Title: Cyp2c12 – Cytochrome P450 2C12, female-specific in Rattus norvegicus [P11510]

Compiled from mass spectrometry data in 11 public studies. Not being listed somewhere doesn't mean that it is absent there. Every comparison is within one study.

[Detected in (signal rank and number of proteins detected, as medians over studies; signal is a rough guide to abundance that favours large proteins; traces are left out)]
  liver; #710 of 3500 (8 studies, middle half 330 to 910)
  primary hepatocytes; #1400 of 2200 (1 study)

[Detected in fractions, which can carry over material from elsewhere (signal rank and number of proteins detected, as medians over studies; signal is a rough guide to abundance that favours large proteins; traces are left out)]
  liver, microsomes; #1000 of 5400 (1 study)

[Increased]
  low-dose disulfiram vs control diet, in liver of adult male Sprague-Dawley rats fed a standard diet: 1.9× (n=8)
  high-dose disulfiram vs control diet, in liver of adult male Sprague-Dawley rats fed a standard diet: 2.3× (n=8)

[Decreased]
  doxorubicin vs saline, in hearts of young Sprague-Dawley rats, males and females pooled: 1.6× (n=6)

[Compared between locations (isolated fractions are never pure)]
  testis vs liver, both fresh frozen, in Rattus norvegicus: quantified only in liver frozen (n=4)